TG O-18:0_14:0_16:0

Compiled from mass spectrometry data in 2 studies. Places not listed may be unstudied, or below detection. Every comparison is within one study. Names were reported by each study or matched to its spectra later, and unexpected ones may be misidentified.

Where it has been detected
- bone (Homo sapiens): 1 study
- mPDAC1 cells (Mus musculus): 1 study
- pancreatic tumor cancer cells (Mus musculus): 1 study
- pancreatic cancer cells (Mus musculus): 1 study